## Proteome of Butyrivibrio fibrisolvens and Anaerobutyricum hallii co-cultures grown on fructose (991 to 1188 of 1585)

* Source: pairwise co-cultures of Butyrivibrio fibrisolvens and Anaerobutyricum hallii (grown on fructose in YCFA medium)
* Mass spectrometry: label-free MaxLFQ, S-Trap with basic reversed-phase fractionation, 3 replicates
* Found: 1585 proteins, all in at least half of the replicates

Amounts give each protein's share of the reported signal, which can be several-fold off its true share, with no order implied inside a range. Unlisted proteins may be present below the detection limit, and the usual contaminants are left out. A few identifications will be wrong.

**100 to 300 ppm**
id,protein,organism
SHH01729.1,protein of unknown function,Butyrivibrio fibrisolvens
SHH04023.1,hypothetical protein SAMN02745229_00064,Butyrivibrio fibrisolvens
SHH04490.1,2-phosphosulfolactate phosphatase,Butyrivibrio fibrisolvens
SHH13385.1,ADP-ribose pyrophosphatase,Butyrivibrio fibrisolvens
SHH42980.1,Nicotinamidase-related amidase,Butyrivibrio fibrisolvens
SHH47680.1,ribonuclease-3,Butyrivibrio fibrisolvens
SHH47725.1,condensin subunit Smc,Butyrivibrio fibrisolvens
SHH48930.1,alcohol dehydrogenase,Butyrivibrio fibrisolvens
SHH53697.1,shikimate dehydrogenase,Butyrivibrio fibrisolvens
SHH68005.1,DNA mismatch repair protein MutS2,Butyrivibrio fibrisolvens
SHH68451.1,UDPglucose--hexose-1-phosphate uridylyltransferase,Butyrivibrio fibrisolvens
SHH69474.1,Pyridoxamine 5'-phosphate oxidase,Butyrivibrio fibrisolvens
SHH69680.1,hypothetical protein SAMN02745229_00849,Butyrivibrio fibrisolvens
SHH83542.1,chorismate mutase,Butyrivibrio fibrisolvens
SHH85849.1,"Endo-1,4-beta-xylanase, GH35 family",Butyrivibrio fibrisolvens
SHH90601.1,"Uncharacterized conserved protein YbbK, DUF523 family",Butyrivibrio fibrisolvens
SHH92879.1,Methyltransferase domain-containing protein,Butyrivibrio fibrisolvens
SHI02938.1,TupA-like ATPgrasp,Butyrivibrio fibrisolvens
SHI03297.1,UDP-glucose 4-epimerase,Butyrivibrio fibrisolvens
SHI03499.1,"HAD-superfamily phosphatase, subfamily IIIC/FkbH-like domain-containing protein",Butyrivibrio fibrisolvens
SHI03572.1,Glycosyltransferase involved in cell wall bisynthesis,Butyrivibrio fibrisolvens
SHI04078.1,Glycosyltransferase family 52,Butyrivibrio fibrisolvens
SHI04368.1,UDP-N-acetylmuramate--alanine ligase,Butyrivibrio fibrisolvens
SHI04456.1,hypothetical protein SAMN02745229_01384,Butyrivibrio fibrisolvens
SHI10649.1,inositol transport system substrate-binding protein,Butyrivibrio fibrisolvens
SHI10664.1,methyl-accepting chemotaxis protein,Butyrivibrio fibrisolvens
SHI11772.1,,Butyrivibrio fibrisolvens
SHI11820.1,hydrogenase nickel incorporation protein HypB,Butyrivibrio fibrisolvens
SHI11888.1,"dinuclear metal center protein, YbgI/SA1388 family",Butyrivibrio fibrisolvens
SHI15235.1,septum site-determining protein MinC,Butyrivibrio fibrisolvens
SHI15336.1,chemotaxis protein CheC,Butyrivibrio fibrisolvens
SHI18212.1,"extracellular solute-binding protein, family 3",Butyrivibrio fibrisolvens
SHI20089.1,thymidine kinase,Butyrivibrio fibrisolvens
SHI20696.1,thiamine biosynthesis protein ThiI,Butyrivibrio fibrisolvens
SHI20726.1,ribosomal protein L11 methyltransferase,Butyrivibrio fibrisolvens
SHI22466.1,"Arsenate reductase, glutaredoxin family",Butyrivibrio fibrisolvens
SHI22471.1,L-glyceraldehyde 3-phosphate reductase,Butyrivibrio fibrisolvens
SHI22963.1,Holliday junction DNA helicase subunit RuvA,Butyrivibrio fibrisolvens
SHI24225.1,redox-sensing transcriptional repressor,Butyrivibrio fibrisolvens
SHI25265.1,"uncharacterized protein, PH0010 family/AmmeMemoRadiSam system protein A/AmmeMemoRadiSam system protein B",Butyrivibrio fibrisolvens
SHI25521.1,Protein of unknown function,Butyrivibrio fibrisolvens
SHI25858.1,fumarate hydratase subunit alpha,Butyrivibrio fibrisolvens
SHI28302.1,"Glycosyltransferase, GT2 family",Butyrivibrio fibrisolvens
SHI28321.1,teichoic acid transport system ATP-binding protein,Butyrivibrio fibrisolvens
SHI28598.1,methyl-accepting chemotaxis protein,Butyrivibrio fibrisolvens
SHI29443.1,cell division protease FtsH,Butyrivibrio fibrisolvens
SHI31892.1,Glycosyltransferase involved in cell wall bisynthesis,Butyrivibrio fibrisolvens
SHI32701.1,radical SAM additional 4Fe4S-binding SPASM domain-containing protein,Butyrivibrio fibrisolvens
SHI35109.1,hypothetical protein SAMN02745229_02947,Butyrivibrio fibrisolvens
SHI39334.1,ABC-2 type transport system ATP-binding protein,Butyrivibrio fibrisolvens
SHI48706.1,P-loop protein of unknown function,Butyrivibrio fibrisolvens
SHI52050.1,UDP-N-acetylmuramate dehydrogenase,Butyrivibrio fibrisolvens
SHI52092.1,UPF0042 nucleotide-binding protein,Butyrivibrio fibrisolvens
SHI52717.1,phosphate:Na+ symporter,Butyrivibrio fibrisolvens
SHI53463.1,F-type H+-transporting ATPase subunit delta,Butyrivibrio fibrisolvens
SHI53950.1,serine protease Do,Butyrivibrio fibrisolvens
SHI73286.1,hypothetical protein SAMN02745229_03543,Butyrivibrio fibrisolvens
SHI78906.1,Acetyltransferase (GNAT) family protein,Butyrivibrio fibrisolvens
SHI84278.1,shikimate kinase,Butyrivibrio fibrisolvens
SHI90054.1,"UDP-N-acetylmuramoylalanyl-D-glutamate--2,6-diaminopimelate ligase",Butyrivibrio fibrisolvens
SHI90297.1,23S rRNA (adenine2503-C2)-methyltransferase,Butyrivibrio fibrisolvens
SHI91550.1,ABC-2 type transport system ATP-binding protein,Butyrivibrio fibrisolvens
SHI97964.1,putative ATPase,Butyrivibrio fibrisolvens
SHI98181.1,ATP-dependent Clp protease ATP-binding subunit ClpB,Butyrivibrio fibrisolvens
SHJ01556.1,Protein of unknown function,Butyrivibrio fibrisolvens
SHJ06930.1,Phosphorylase superfamily protein,Butyrivibrio fibrisolvens
SHJ09168.1,Phosphotransferase enzyme family protein,Butyrivibrio fibrisolvens
SHJ10982.1,adenosylcobyric acid synthase (glutamine-hydrolysing),Butyrivibrio fibrisolvens
WP_021906139.1,arginine--tRNA ligase,Anaerobutyricum hallii
WP_021906997.1,tyrosine--tRNA ligase,Anaerobutyricum hallii
WP_021908331.1,F0F1 ATP synthase subunit beta,Anaerobutyricum hallii
WP_096238846.1,Fe-S-containing hydro-lyase,Anaerobutyricum hallii
WP_096239187.1,cobalamin biosynthesis protein CobW,Anaerobutyricum hallii
WP_096239576.1,indolepyruvate ferredoxin oxidoreductase subunit alpha,Anaerobutyricum hallii
WP_096239708.1,O-acetylhomoserine aminocarboxypropyltransferase/cysteine synthase,Anaerobutyricum hallii
WP_096240846.1,histidine--tRNA ligase,Anaerobutyricum hallii
WP_096241365.1,leucyl aminopeptidase,Anaerobutyricum hallii

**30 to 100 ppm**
gene or accession,protein,organism
SHH02165.1,DNA topoisomerase-3,Butyrivibrio fibrisolvens
SHH03082.1,queuine tRNA-ribosyltransferase,Butyrivibrio fibrisolvens
SHH04570.1,hypothetical protein SAMN02745229_00079,Butyrivibrio fibrisolvens
SHH10662.1,hypothetical protein SAMN02745229_00239,Butyrivibrio fibrisolvens
SHH12410.1,putative aldouronate transport system permease protein,Butyrivibrio fibrisolvens
SHH12516.1,ribonuclease R,Butyrivibrio fibrisolvens
SHH13067.1,"conserved hypothetical protein, ribA/ribD-fused",Butyrivibrio fibrisolvens
SHH13989.1,putative aldouronate transport system substrate-binding protein,Butyrivibrio fibrisolvens
SHH41222.1,"type VII secretion protein EssC, C-terminal domain-containing protein",Butyrivibrio fibrisolvens
SHH47385.1,spermidine/putrescine transport system permease protein,Butyrivibrio fibrisolvens
SHH53460.1,hypothetical protein SAMN02745229_00605,Butyrivibrio fibrisolvens
SHH53993.1,transcriptional repressor NrdR,Butyrivibrio fibrisolvens
SHH58089.1,O-Glycosyl hydrolase,Butyrivibrio fibrisolvens
SHH58324.1,Enterochelin esterase,Butyrivibrio fibrisolvens
SHH66913.1,spermidine synthase,Butyrivibrio fibrisolvens
SHH67655.1,beta-glucosidase,Butyrivibrio fibrisolvens
SHH68600.1,"CubicO group peptidase, beta-lactamase class C family",Butyrivibrio fibrisolvens
SHH69235.1,hypothetical protein SAMN02745229_00834,Butyrivibrio fibrisolvens
SHH69736.1,hypothetical protein SAMN02745229_00851,Butyrivibrio fibrisolvens
SHH69940.1,carboxynorspermidine decarboxylase,Butyrivibrio fibrisolvens
SHH82946.1,anthranilate synthase component 2,Butyrivibrio fibrisolvens
SHH83031.1,aspartate carbamoyltransferase regulatory subunit,Butyrivibrio fibrisolvens
SHH83816.1,hypothetical protein SAMN02745229_00950,Butyrivibrio fibrisolvens
SHH84454.1,"ADP-ribose pyrophosphatase YjhB, NUDIX family",Butyrivibrio fibrisolvens
SHH88706.1,DNA mismatch repair protein MutL,Butyrivibrio fibrisolvens
SHH90006.1,Dynamin family protein,Butyrivibrio fibrisolvens
SHH93005.1,ATP-dependent Lon protease,Butyrivibrio fibrisolvens
SHH94296.1,guanylate kinase,Butyrivibrio fibrisolvens
SHH94493.1,hypothetical protein SAMN02745229_01273,Butyrivibrio fibrisolvens
SHI03214.1,"beta-1,4-mannosyl-glycoprotein beta-1,4-N-acetylglucosaminyltransferase",Butyrivibrio fibrisolvens
SHI03235.1,"ABC-type bacteriocin/lantibiotic exporter, contains an N-terminal double-glycine peptidase domain",Butyrivibrio fibrisolvens
SHI03398.1,asparagine synthase (glutamine-hydrolysing),Butyrivibrio fibrisolvens
SHI04286.1,Glycosyltransferase involved in cell wall bisynthesis,Butyrivibrio fibrisolvens
SHI04653.1,replicative DNA helicase,Butyrivibrio fibrisolvens
SHI11162.1,protein-tyrosine phosphatase,Butyrivibrio fibrisolvens
SHI11623.1,small GTP-binding protein domain-containing protein,Butyrivibrio fibrisolvens
SHI11783.1,DNA primase,Butyrivibrio fibrisolvens
SHI11831.1,hydrogenase nickel incorporation protein HypB,Butyrivibrio fibrisolvens
SHI12742.1,"Chromosome segregation protein Spo0J, contains ParB-like nuclease domain",Butyrivibrio fibrisolvens
SHI13035.1,hypothetical protein SAMN02745229_01584,Butyrivibrio fibrisolvens
SHI13142.1,"Glycosyltransferase, GT2 family",Butyrivibrio fibrisolvens
SHI13290.1,Uncharacterised nucleotidyltransferase,Butyrivibrio fibrisolvens
SHI13797.1,Methyltransferase domain-containing protein,Butyrivibrio fibrisolvens
SHI15088.1,RNA polymerase primary sigma factor,Butyrivibrio fibrisolvens
SHI15525.1,flagellar hook protein FlgE,Butyrivibrio fibrisolvens
SHI15587.1,hypothetical protein SAMN02745229_01720,Butyrivibrio fibrisolvens
SHI15702.1,"Transcriptional regulator, contains XRE-family HTH domain",Butyrivibrio fibrisolvens
SHI15845.1,"transcriptional regulator, TetR family",Butyrivibrio fibrisolvens
SHI16710.1,beta-galactosidase,Butyrivibrio fibrisolvens
SHI17832.1,UDP-N-acetylglucosamine 1-carboxyvinyltransferase,Butyrivibrio fibrisolvens
SHI18800.1,fibro-slime domain-containing protein/pilin isopeptide linkage domain-containing protein,Butyrivibrio fibrisolvens
SHI20554.1,hypothetical protein SAMN02745229_02067,Butyrivibrio fibrisolvens
SHI22226.1,arabinogalactan oligomer / maltooligosaccharide transport system substrate-binding protein,Butyrivibrio fibrisolvens
SHI22971.1,Holliday junction DNA helicase subunit RuvB,Butyrivibrio fibrisolvens
SHI23129.1,DNA gyrase subunit B,Butyrivibrio fibrisolvens
SHI23258.1,radical SAM family uncharacterized protein,Butyrivibrio fibrisolvens
SHI24442.1,S-adenosylmethionine:tRNA ribosyltransferase-isomerase,Butyrivibrio fibrisolvens
SHI25093.1,Acetyltransferase (GNAT) family protein,Butyrivibrio fibrisolvens
SHI25970.1,16S rRNA (adenine1518-N6/adenine1519-N6)-dimethyltransferase,Butyrivibrio fibrisolvens
SHI25992.1,cysteine desulfurase / selenocysteine lyase,Butyrivibrio fibrisolvens
SHI26117.1,Signal transduction histidine kinase,Butyrivibrio fibrisolvens
SHI27696.1,phosphoribosylaminoimidazole-succinocarboxamide synthase,Butyrivibrio fibrisolvens
SHI27797.1,GTP-binding protein HflX,Butyrivibrio fibrisolvens
SHI28085.1,IMP cyclohydrolase,Butyrivibrio fibrisolvens
SHI28408.1,Glycosyltransferase involved in cell wall bisynthesis,Butyrivibrio fibrisolvens
SHI28627.1,transcription-repair coupling factor (superfamily II helicase),Butyrivibrio fibrisolvens
SHI28895.1,type III pantothenate kinase,Butyrivibrio fibrisolvens
SHI29067.1,"Lysophospholipase, alpha-beta hydrolase superfamily",Butyrivibrio fibrisolvens
SHI29250.1,5-bromo-4-chloroindolyl phosphate hydrolysis protein,Butyrivibrio fibrisolvens
SHI30074.1,"Uncharacterized protein YqfA, UPF0365 family",Butyrivibrio fibrisolvens
SHI31579.1,CDP-6-deoxy-D-xylo-4-hexulose-3-dehydrase,Butyrivibrio fibrisolvens
SHI31753.1,"Glycosyltransferase, catalytic subunit of cellulose synthase and poly-beta-1,6-N-acetylglucosamine synthase",Butyrivibrio fibrisolvens
SHI32317.1,Glycosyltransferase involved in cell wall bisynthesis,Butyrivibrio fibrisolvens
SHI32494.1,Glycosyltransferase family 10 (fucosyltransferase) C-term,Butyrivibrio fibrisolvens
SHI33074.1,dolichol-phosphate mannosyltransferase,Butyrivibrio fibrisolvens
SHI33166.1,RmlD substrate binding domain-containing protein,Butyrivibrio fibrisolvens
SHI38707.1,maltose alpha-D-glucosyltransferase/ alpha-amylase,Butyrivibrio fibrisolvens
SHI39633.1,methylenetetrahydrofolate dehydrogenase (NADP+) / methenyltetrahydrofolate cyclohydrolase,Butyrivibrio fibrisolvens
SHI40490.1,dihydrodipicolinate reductase,Butyrivibrio fibrisolvens
SHI43040.1,putative aldouronate transport system substrate-binding protein,Butyrivibrio fibrisolvens
SHI46821.1,DNA repair protein RadA/Sms,Butyrivibrio fibrisolvens
SHI47229.1,hypothetical protein SAMN02745229_03148,Butyrivibrio fibrisolvens
SHI50058.1,"DNA polymerase III, epsilon subunit",Butyrivibrio fibrisolvens
SHI52949.1,HDIG domain-containing protein/prepilin-type processing-associated H-X9-DG domain-containing protein,Butyrivibrio fibrisolvens
SHI56557.1,tRNA uridine 5-carboxymethylaminomethyl modification enzyme,Butyrivibrio fibrisolvens
SHI59108.1,phosphoesterase RecJ domain-containing protein,Butyrivibrio fibrisolvens
SHI59675.1,"geranylgeranyl diphosphate synthase, type II",Butyrivibrio fibrisolvens
SHI59941.1,DNA repair protein RecN (Recombination protein N),Butyrivibrio fibrisolvens
SHI60030.1,DNA helicase-2 / ATP-dependent DNA helicase PcrA,Butyrivibrio fibrisolvens
SHI60082.1,hypothetical protein SAMN02745229_03342,Butyrivibrio fibrisolvens
SHI60124.1,23S rRNA (uracil-5-)-methyltransferase RumA,Butyrivibrio fibrisolvens
SHI61891.1,L-ribulose-5-phosphate 4-epimerase,Butyrivibrio fibrisolvens
SHI73007.1,Nucleoside-diphosphate-sugar epimerase,Butyrivibrio fibrisolvens
SHI77776.1,"acetolactate synthase, large subunit",Butyrivibrio fibrisolvens
SHI82399.1,"xylan 1,4-beta-xylosidase",Butyrivibrio fibrisolvens
SHI86263.1,hypothetical protein SAMN02745229_03744,Butyrivibrio fibrisolvens
SHI89870.1,uncharacterized protein SAMN02745229_03801,Butyrivibrio fibrisolvens
SHI90019.1,single-stranded-DNA-specific exonuclease,Butyrivibrio fibrisolvens
SHI90458.1,His Kinase A (phospho-acceptor) domain-containing protein,Butyrivibrio fibrisolvens
SHI94845.1,hypothetical protein SAMN02745229_03879,Butyrivibrio fibrisolvens
SHI94887.1,hypothetical protein SAMN02745229_03880,Butyrivibrio fibrisolvens
SHI96615.1,N-6 DNA Methylase,Butyrivibrio fibrisolvens
SHI96762.1,hypothetical protein SAMN02745229_03907,Butyrivibrio fibrisolvens
SHI99220.1,Glycosyltransferase involved in cell wall bisynthesis,Butyrivibrio fibrisolvens
SHJ01198.1,"DNA-binding transcriptional regulator, LysR family",Butyrivibrio fibrisolvens
SHJ03046.1,tagaturonate reductase,Butyrivibrio fibrisolvens
SHJ06799.1,hypothetical protein SAMN02745229_04052,Butyrivibrio fibrisolvens
SHJ11854.1,methyl-accepting chemotaxis protein,Butyrivibrio fibrisolvens
WP_021906536.1,bifunctional phosphoserine phosphatase/homoserine phosphotransferase ThrH,Anaerobutyricum hallii
WP_021907271.1,basic amino acid ABC transporter substrate-binding protein,Anaerobutyricum hallii
WP_096239010.1,threonine--tRNA ligase,Anaerobutyricum hallii
WP_096239031.1,glutamate synthase subunit beta,Anaerobutyricum hallii
WP_096239118.1,ABC transporter substrate-binding protein,Anaerobutyricum hallii
WP_096239176.1,AAA family ATPase,Anaerobutyricum hallii
WP_096239391.1,LL-diaminopimelate aminotransferase,Anaerobutyricum hallii
WP_096239614.1,translation initiation factor IF-2,Anaerobutyricum hallii
WP_096240481.1,biosynthetic-type acetolactate synthase large subunit,Anaerobutyricum hallii
WP_096240867.1,ATP-dependent Clp protease ATP-binding subunit ClpX,Anaerobutyricum hallii
WP_096240959.1,aminoacyl-histidine dipeptidase,Anaerobutyricum hallii
WP_096241377.1,glucose-1-phosphate adenylyltransferase subunit GlgD,Anaerobutyricum hallii
WP_096241539.1,"UDP-N-acetylmuramoyl-L-alanyl-D-glutamate--2,6-diaminopimelate ligase",Anaerobutyricum hallii